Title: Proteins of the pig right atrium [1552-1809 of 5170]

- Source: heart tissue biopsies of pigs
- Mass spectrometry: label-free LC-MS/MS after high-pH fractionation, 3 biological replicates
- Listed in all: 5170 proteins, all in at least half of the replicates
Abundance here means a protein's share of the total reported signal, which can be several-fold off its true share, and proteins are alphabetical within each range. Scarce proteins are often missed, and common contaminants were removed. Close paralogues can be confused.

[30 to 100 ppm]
alanyl-tRNA synthetase 2, mitochondrial (AARS2) [ENSSSCP00000001859]; Uncharacterized protein (ABCA9) [ENSSSCP00000018284]; Sus scrofa ATP-binding cassette, sub-family F (GCN20), member 1 (ABCF1), mRNA. (ABCF1) [ENSSSCP00000001420]; acid phosphatase 6, lysophosphatidic (ACP6) [ENSSSCP00000007141]; actin-like 6A (ACTL6A) [ENSSSCP00000012532]; argonaute RISC catalytic component 2 (AGO2) [ENSSSCP00000006345]; aryl hydrocarbon receptor interacting protein (AIP) [ENSSSCP00000013721]; A kinase (PRKA) anchor protein 9 (AKAP9) [ENSSSCP00000016237]; APAF1 interacting protein (APIP) [ENSSSCP00000014132]; amyloid beta A4 protein (APP) [ENSSSCP00000012805]; Uncharacterized protein (ARHGEF7) [ENSSSCP00000010198]; Uncharacterized protein (ARMC10) [ENSSSCP00000025099]; arrestin, beta 1 (ARRB1) [ENSSSCP00000015771]; N-acylsphingosine amidohydrolase (acid ceramidase) 1 (ASAH1) [ENSSSCP00000007453]; alpha-2-glycoprotein 1, zinc-binding (AZGP1) [ENSSSCP00000008163]; Sus scrofa bromodomain containing 2 (BRD2), mRNA. (BRD2) [ENSSSCP00000001595]; complement component 5 (C5) [ENSSSCP00000005908]; complement component 8, alpha polypeptide (C8A) [ENSSSCP00000004152]; complement component 9 (C9) [ENSSSCP00000017860]; cysteinyl-tRNA synthetase (CARS) [ENSSSCP00000013668]; coiled-coil domain containing 124 (CCDC124) [ENSSSCP00000014771]; coiled-coil domain containing 22 (CCDC22) [ENSSSCP00000013086]; CD93 molecule (CD93) [ENSSSCP00000007579]; cell division cycle 5-like (CDC5L) [ENSSSCP00000001861]; charged multivesicular body protein 4B (CHMP4B) [ENSSSCP00000007744]; calcineurin-like EF-hand protein 1 (CHP1) [ENSSSCP00000005123]; CDGSH iron sulfur domain 2 (CISD2) [ENSSSCP00000009773].
clathrin interactor 1 (CLINT1) [ENSSSCP00000018060]; cytidine monophosphate (UMP-CMP) kinase 2, mitochondrial (CMPK2) [ENSSSCP00000021442]; Sus scrofa canopy 2 homolog (zebrafish) (CNPY2), mRNA. (CNPY2) [ENSSSCP00000000419]; Uncharacterized protein (COBL) [ENSSSCP00000016572]; Sus scrofa collagen, type I, alpha 2 (COL1A2), mRNA. (COL1A2) [ENSSSCP00000016253]; coatomer protein complex, subunit zeta 1 (COPZ1) [ENSSSCP00000000306]; coenzyme Q10 homolog B (S. cerevisiae) (COQ10B) [ENSSSCP00000017032]; Sus scrofa copine I (CPNE1), mRNA. (CPNE1) [ENSSSCP00000007780]; exportin-2 (CSE1L) [ENSSSCP00000026071]; cullin 1 (CUL1) [ENSSSCP00000016387]; cullin 2 (CUL2) [ENSSSCP00000011841]; cullin 4A (CUL4A) [ENSSSCP00000010203]; cytoglobin (CYGB) [ENSSSCP00000018205]; Sus scrofa cytochrome P450, family 27, subfamily A, polypeptide 1 (CYP27A1), nuclear gene encoding mitochondrial protein, mRNA. (CYP27A1) [ENSSSCP00000020985]; DAZ associated protein 1 (DAZAP1) [ENSSSCP00000021287]; DCN1, defective in cullin neddylation 1, domain containing 1 (DCUN1D1) [ENSSSCP00000019975]; DnaJ (Hsp40) homolog, subfamily A, member 1 (DNAJA1) [ENSSSCP00000011734]; extracellular matrix protein 1 (ECM1) [ENSSSCP00000021637]; EH-domain containing 3 (EHD3) [ENSSSCP00000020066]; EIF1AY [ENSSSCP00000021120]; EIF3E [ENSSSCP00000006446]; eukaryotic translation initiation factor 3, subunit M (EIF3M) [ENSSSCP00000014147]; Eukaryotic initiation factor 4A-III (EIF4A3) [A6M931]; Uncharacterized protein (EIF4E) [ENSSSCP00000027266]; elastin microfibril interfacer 1 (EMILIN1) [ENSSSCP00000009122]; endoglin (ENG) [ENSSSCP00000006026]; transmembrane protein 263 (ENSSSCG00000000166) [ENSSSCP00000000173].
RAB21, member RAS oncogene family (ENSSSCG00000000511) [ENSSSCP00000000540]; Uncharacterized protein (ENSSSCG00000002482) [ENSSSCP00000002690]; Uncharacterized protein (ENSSSCG00000002484) [ENSSSCP00000002692]; phosphorylase kinase, beta (ENSSSCG00000002844) [ENSSSCP00000003064]; Uncharacterized protein (ENSSSCG00000005135) [ENSSSCP00000005522]; transmembrane protein 65 (ENSSSCG00000005977) [ENSSSCP00000006385]; sorting nexin 5 (ENSSSCG00000007088) [ENSSSCP00000007551]; ENSSSCG00000007178 [ENSSSCP00000007641]; Uncharacterized protein (ENSSSCG00000007738) [ENSSSCP00000008264]; phosducin-like 3 (ENSSSCG00000008172) [ENSSSCP00000008724]; peptidyl-tRNA hydrolase domain containing 1 (ENSSSCG00000008580) [ENSSSCP00000009149]; CDGSH iron sulfur domain 1 (ENSSSCG00000009508) [ENSSSCP00000010154]; density-regulated protein (ENSSSCG00000009788) [ENSSSCP00000010450]; translation machinery associated 7 homolog (S. cerevisiae) (ENSSSCG00000011351) [ENSSSCP00000012104]; PEST proteolytic signal containing nuclear protein (ENSSSCG00000011955) [ENSSSCP00000012736]; spermine synthase (ENSSSCG00000012166) [ENSSSCP00000030734]; FK506 binding protein 2, 13kDa (ENSSSCG00000013036) [ENSSSCP00000013863]; secretory carrier membrane protein 1 (ENSSSCG00000014103) [ENSSSCP00000014996]; mitochondrial ribosomal protein S7 (ENSSSCG00000017210) [ENSSSCP00000018233]; thioredoxin domain containing 17 (ENSSSCG00000017891) [ENSSSCP00000018950]; centromere protein V (ENSSSCG00000018034) [ENSSSCP00000019109]; guanine nucleotide binding protein (G protein), gamma 7 (ENSSSCG00000020786) [ENSSSCP00000024666]; Uncharacterized protein (ENSSSCG00000020978) [ENSSSCP00000023965]; Uncharacterized protein (ENSSSCG00000020981) [ENSSSCP00000000131]; thioredoxin-related transmembrane protein 1 (ENSSSCG00000021213) [ENSSSCP00000022502]; Uncharacterized protein (ENSSSCG00000021317) [ENSSSCP00000021182]; Ras-related associated with diabetes (ENSSSCG00000021595) [ENSSSCP00000020178].
Uncharacterized protein (ENSSSCG00000022904) [ENSSSCP00000027828]; Uncharacterized protein (ENSSSCG00000023091) [ENSSSCP00000026696]; ENSSSCG00000023126 [ENSSSCP00000025578]; Uncharacterized protein (ENSSSCG00000023370) [ENSSSCP00000021697]; Uncharacterized protein (ENSSSCG00000024244) [ENSSSCP00000023796]; small nuclear ribonucleoprotein polypeptide G (ENSSSCG00000024776) [ENSSSCP00000025138]; Uncharacterized protein (ENSSSCG00000024863) [ENSSSCP00000026232]; heparan sulfate proteoglycan 2 (ENSSSCG00000025146) [ENSSSCP00000024906]; Uncharacterized protein (ENSSSCG00000025233) [ENSSSCP00000019308]; small nuclear ribonucleoprotein D2 polypeptide 16.5kDa (ENSSSCG00000025813) [ENSSSCP00000023248]; RAB9B, member RAS oncogene family (ENSSSCG00000025890) [ENSSSCP00000028865]; Uncharacterized protein (ENSSSCG00000026263) [ENSSSCP00000022341]; histone cluster 1, H2bg (ENSSSCG00000026668) [ENSSSCP00000021067]; Uncharacterized protein (ENSSSCG00000026805) [ENSSSCP00000026893]; Uncharacterized protein (ENSSSCG00000027840) [ENSSSCP00000027288]; vesicle-associated membrane protein 3 (ENSSSCG00000028008) [ENSSSCP00000028111]; Uncharacterized protein (ENSSSCG00000028100) [ENSSSCP00000023519]; mitochondrial inner membrane organizing system 1 (ENSSSCG00000028414) [ENSSSCP00000021040]; ENSSSCG00000028439 [ENSSSCP00000027291]; Uncharacterized protein (ENSSSCG00000029007) [ENSSSCP00000019208]; Uncharacterized protein (ENSSSCG00000029384) [ENSSSCP00000019539]; Uncharacterized protein (ENSSSCG00000029646) [ENSSSCP00000026736]; mitochondrial amidoxime reducing component 2 (ENSSSCP00000011541); septin 10 (ENSSSCP00000021538); ectonucleoside triphosphate diphosphohydrolase 1 (ENTPD1) [ENSSSCP00000011184]; erythrocyte membrane protein band 4.2 (EPB42) [ENSSSCP00000005080]; Sus scrofa enhancer of rudimentary homolog (Drosophila) (ERH), mRNA. (ERH) [ENSSSCP00000002505].
Sus scrofa ERO1-like (S. cerevisiae) (ERO1L), mRNA. (ERO1A) [ENSSSCP00000005415]; eukaryotic translation termination factor 1 (ETF1) [ENSSSCP00000015251]; exocyst complex component 7 (EXOC7) [ENSSSCP00000018213]; coagulation factor IX (F9) [ENSSSCP00000013514]; protein FADD (FADD) [ENSSSCP00000027110]; family with sequence similarity 114, member A1 (FAM114A1) [ENSSSCP00000009363]; family with sequence similarity 120A (FAM120A) [ENSSSCP00000008628]; family with sequence similarity 49, member B (FAM49B) [ENSSSCP00000006369]; family with sequence similarity 98, member B (FAM98B) [ENSSSCP00000005161]; Sus scrofa Finkel-Biskis-Reilly murine sarcoma virus (FBR-MuSV) ubiquitously expressed (FAU), mRNA. (FAU) [ENSSSCP00000013827]; Sus scrofa farnesyl diphosphate synthase (FDPS), mRNA. (FDPS) [ENSSSCP00000006940]; NADPH:adrenodoxin oxidoreductase, mitochondrial (FDXR) [ENSSSCP00000018252]; Uncharacterized protein (FKBP5) [ENSSSCP00000001683]; fibronectin type III and SPRY domain containing 2 (FSD2) [ENSSSCP00000001973]; Uncharacterized protein (GBE1) [ENSSSCP00000012785]; G elongation factor, mitochondrial 2 (GFM2) [ENSSSCP00000014967]; GTPase, IMAP family member 4 (GIMAP4) [ENSSSCP00000025015]; glycerol kinase (GK) [ENSSSCP00000012989]; glutaminase (GLS) [ENSSSCP00000017009]; GMPS [ENSSSCP00000024130]; Sus scrofa guanine nucleotide binding protein (G protein), alpha 11 (Gq class) (GNA11), mRNA. (GNA11) [ENSSSCP00000019751]; glypican 1 (GPC1) [ENSSSCP00000017338]; glypican 4 (GPC4) [ENSSSCP00000013478]; gephyrin (GPHN) [ENSSSCP00000002481]; Uncharacterized protein (HAGH) [ENSSSCP00000008556]; hyaluronan and proteoglycan link protein 3 (HAPLN3) [ENSSSCP00000024189]; hematopoietic cell-specific Lyn substrate 1 (HCLS1) [ENSSSCP00000012658].
heterogeneous nuclear ribonucleoprotein D-like (HNRPDL) [ENSSSCP00000025906]; 4-hydroxy-2-oxoglutarate aldolase 1 (HOGA1) [ENSSSCP00000011212]; Sus scrofa insulin-like growth factor 2 receptor (IGF2R), mRNA. (IGF2R) [ENSSSCP00000004370]; integrin, alpha 1 (ITGA1) [ENSSSCP00000017893]; integrin, alpha 6 (ITGA6) [ENSSSCP00000016907]; junctophilin 1 (JPH1) [ENSSSCP00000006585]; Sus scrofa hematological and neurological expressed 1-like (HN1L), mRNA. (JPT2) [ENSSSCP00000008563]; KIAA0368 [ENSSSCP00000005855]; kinesin heavy chain member 2A (KIF2A) [ENSSSCP00000023705]; kelch-like family member 31 (KLHL31) [ENSSSCP00000001617]; cysteine conjugate-beta lyase, cytoplasmic (KYAT1) [ENSSSCP00000006067]; L-2-hydroxyglutarate dehydrogenase (L2HGDH) [ENSSSCP00000005394]; Uncharacterized protein (LGALSL) [ENSSSCP00000020352]; Uncharacterized protein (LGMN) [ENSSSCP00000002653]; LNPK [ENSSSCP00000016927]; Uncharacterized protein (LRRC59) [ENSSSCP00000020740]; LYR motif containing 1 (LYRM1) [ENSSSCP00000008382]; mago-nashi homolog, proliferation-associated (Drosophila) (MAGOH) [ENSSSCP00000004165]; microtubule-associated protein 1A (MAP1A) [ENSSSCP00000022216]; microtubule-associated protein 1S (MAP1S) [ENSSSCP00000014764]; MAPKAPK2 [ENSSSCP00000016592]; muscleblind-like splicing regulator 1 (MBNL1) [ENSSSCP00000012490]; mesoderm development candidate 2 (MESD) [ENSSSCP00000023931]; mitochondrial ribosomal protein L15 (MRPL15) [ENSSSCP00000024848]; mitochondrial ribosomal protein S35 (MRPS35) [ENSSSCP00000000577]; mitochondrial ribosomal protein S5 (MRPS5) [ENSSSCP00000008663]; metastasis associated 1 family, member 2 (MTA2) [ENSSSCP00000013892].
mitochondrial translational initiation factor 2 (MTIF2) [ENSSSCP00000008968]; N(alpha)-acetyltransferase 10, NatA catalytic subunit (NAA10) [ENSSSCP00000013600]; N-acetylneuraminic acid synthase (NANS) [ENSSSCP00000005766]; NADH dehydrogenase (ubiquinone) 1 beta subcomplex, 2, 8kDa (NDUFB2) [ENSSSCP00000017477]; neural precursor cell expressed, developmentally down-regulated 8 (NEDD8-like) [ENSSSCP00000022569]; NIMA-related kinase 7 (NEK7) [ENSSSCP00000011624]; NLR family member X1 (NLRX1) [ENSSSCP00000016037]; Sus scrofa aminopeptidase-like 1 (NPEPL1), mRNA. (NPEPL1) [ENSSSCP00000008018]; Uncharacterized protein (NRP1) [ENSSSCP00000011839]; nudix (nucleoside diphosphate linked moiety X)-type motif 9 (NUDT9) [ENSSSCP00000009836]; nucleoporin 153kDa (NUP153) [ENSSSCP00000022498]; Olfactomedin-like protein 3 (OLFML3) [ENSSSCP00000007209]; oxysterol binding protein-like 11 (OSBPL11) [ENSSSCP00000021355]; Sus scrofa prolyl 4-hydroxylase, alpha polypeptide I (P4HA1), mRNA. (P4HA1) [ENSSSCP00000010972]; phosphofurin acidic cluster sorting protein 1 (PACS1) [ENSSSCP00000013775]; protein disulfide isomerase family A, member 5 (PDIA5) [ENSSSCP00000012642]; pyruvate dehydrogenase kinase, isozyme 2 (PDK2) [ENSSSCP00000026487]; PDZ and LIM domain 4 (PDLIM4) [ENSSSCP00000015185]; Uncharacterized protein (PDPR) [ENSSSCP00000002939]; Sus scrofa progesterone receptor membrane component 2 (PGRMC2), mRNA. (PGRMC2) [ENSSSCP00000009681]; phosphatidylinositol transfer protein, beta (PITPNB) [ENSSSCP00000023188]; Uncharacterized protein (PPA2) [ENSSSCP00000022790]; protein phosphatase, Mg2+/Mn2+ dependent, 1A (PPM1A) [ENSSSCP00000005464]; Orexin (PPOX) [ENSSSCP00000006780]; protein phosphatase 1, regulatory subunit 12A (PPP1R12A) [ENSSSCP00000028198]; protein phosphatase 1, regulatory subunit 3A (PPP1R3A) [ENSSSCP00000017628]; protein phosphatase 2, regulatory subunit B, alpha (PPP2R5A) [ENSSSCP00000016538].
Serine/threonine-protein phosphatase (PPP3CC) [ENSSSCP00000010274]; protein kinase, AMP-activated, beta 2 non-catalytic subunit (PRKAB2) [ENSSSCP00000007147]; protein kinase, interferon-inducible double stranded RNA dependent activator (PRKRA) [ENSSSCP00000016949]; protein arginine methyltransferase 1 (PRMT1) [ENSSSCP00000003461]; protein C (inactivator of coagulation factors Va and VIIIa) (PROC) [ENSSSCP00000026729]; pre-mRNA processing factor 8 (PRPF8) [ENSSSCP00000018877]; Uncharacterized protein (PSMD5) [ENSSSCP00000005903]; Sus scrofa proteasome (prosome, macropain) inhibitor subunit 1 (PI31) (PSMF1), mRNA. (PSMF1) [ENSSSCP00000023228]; pentatricopeptide repeat domain 3 (PTCD3) [ENSSSCP00000028455]; protein phosphatase 2A activator, regulatory subunit 4 (PTPA) [ENSSSCP00000006076]; protein tyrosine phosphatase, mitochondrial 1 (PTPMT1) [ENSSSCP00000014054]; protein tyrosine phosphatase, non-receptor type 11 (PTPN11) [ENSSSCP00000020527]; peptidyl-tRNA hydrolase 2 (PTRH2) [ENSSSCP00000018721]; Uncharacterized protein (PXDN) [ENSSSCP00000022033]; QKI, KH domain containing, RNA binding (QKI) [ENSSSCP00000004354]; RAB3 GTPase activating protein subunit 1 (catalytic) (RAB3GAP1) [ENSSSCP00000016636]; RAD23 homolog A (S. cerevisiae) (RAD23A) [ENSSSCP00000014616]; v-ral simian leukemia viral oncogene homolog B (RALB) [ENSSSCP00000027969]; Ras interacting protein 1 (RASIP1) [ENSSSCP00000023832]; Uncharacterized protein (RBBP4) [ENSSSCP00000024703]; Uncharacterized protein (RBM39) [ENSSSCP00000007783]; RNA binding protein with multiple splicing (RBPMS) [ENSSSCP00000016792]; Sus scrofa ras homolog gene family, member B (RHOB), mRNA. (RHOB) [ENSSSCP00000009169]; Uncharacterized protein (RNF123) [ENSSSCP00000012140]; squamous cell carcinoma antigen recognized by T cells 3 (SART3) [ENSSSCP00000010613]; sec1 family domain containing 1 (SCFD1) [ENSSSCP00000002154]; short chain dehydrogenase/reductase family 39U, member 1 (SDR39U1) [ENSSSCP00000002167].
sideroflexin 4 (SFXN4) [ENSSSCP00000011380]; SH3-domain GRB2-like 1 (SH3GL1) [ENSSSCP00000014357]; Sus scrofa SH3-domain GRB2-like endophilin B1 (SH3GLB1), mRNA. (SH3GLB1) [ENSSSCP00000007389]; Sus scrofa sirtuin 3 (SIRT3), nuclear gene encoding mitochondrial protein, mRNA. (SIRT3) [ENSSSCP00000015488]; sphingomyelin phosphodiesterase, acid-like 3B (SMPDL3B) [ENSSSCP00000003886]; SMYD family member 5 (SMYD5) [ENSSSCP00000008867]; Sus scrofa small nuclear ribonucleoprotein polypeptide A (SNRPA), mRNA. (SNRPA) [ENSSSCP00000003248]; NHP2 non-histone chromosome protein 2-like 1 (S. cerevisiae) (SNU13) [ENSSSCP00000000064]; signal recognition particle 68kDa (SRP68) [ENSSSCP00000018214]; Sus scrofa signal transducer and activator of transcription 3 (acute-phase response factor) (STAT3), mRNA. (STAT3) [ENSSSCP00000018439]; synergin, gamma (SYNRG) [ENSSSCP00000021499]; TANC1 [ENSSSCP00000016829]; TAP binding protein (tapasin) (TAPBP) [ENSSSCP00000001636]; Sus scrofa cell cycle progression 2 protein (CPR2), mRNA. (TBRG4) [ENSSSCP00000017722]; Sus scrofa titin-cap (telethonin) (TCAP), mRNA. (TCAP) [ENSSSCP00000018548]; transcription elongation factor A (SII), 1 (TCEA1) [ENSSSCP00000006674]; TRK-fused gene (TFG) [ENSSSCP00000025656]; thyroid hormone receptor associated protein 3 (THRAP3) [ENSSSCP00000023804]; THUMP domain containing 1 (THUMPD1) [ENSSSCP00000024904]; TMED9 [ENSSSCP00000014924]; tankyrase 1 binding protein 1, 182kDa (TNKS1BP1) [ENSSSCP00000023189]; tensin 3 (TNS3) [ENSSSCP00000017715]; translocase of outer mitochondrial membrane 40 homolog (yeast) (TOMM40) [ENSSSCP00000003344]; tripeptidyl peptidase I (TPP1) [ENSSSCP00000020170]; Uncharacterized protein (TRIOBP) [ENSSSCP00000024566]; Uncharacterized protein (TRIP10) [ENSSSCP00000014403]; tRNA methyltransferase 11-2 homolog (S. cerevisiae) (TRMT112) [ENSSSCP00000013856].
tRNA nucleotidyl transferase, CCA-adding, 1 (TRNT1) [ENSSSCP00000012289]; Sus scrofa transthyretin (TTR), mRNA. (TTR) [ENSSSCP00000022931]; thioredoxin domain containing 12 (endoplasmic reticulum) (TXNDC12) [ENSSSCP00000004181]; Uncharacterized protein (UBAP2L) [ENSSSCP00000006985]; ubiquitin protein ligase E3A (UBE3A) [ENSSSCP00000005203]; ubiquitin fusion degradation 1 like (yeast) (UFD1) [ENSSSCP00000010794]; uridine monophosphate synthetase (UMPS) [ENSSSCP00000028088]; Ubiquitin carboxyl-terminal hydrolase (USP15) [ENSSSCP00000000486]; Ubiquitin carboxyl-terminal hydrolase (USP9X) [ENSSSCP00000013037]; vacuolar protein sorting 29 homolog (S. cerevisiae) (VPS29) [ENSSSCP00000010486]; Sus scrofa vacuolar protein sorting 4 homolog A (S. cerevisiae) (VPS4A), mRNA. (VPS4A) [ENSSSCP00000024793]; Uncharacterized protein (WDR92) [ENSSSCP00000008916]; WNK lysine deficient protein kinase 1 (WNK1) [ENSSSCP00000000801]; cyclin N-terminal domain containing 1 (WNK4) [ENSSSCP00000018422]; Uncharacterized protein (XPO5) [ENSSSCP00000001827].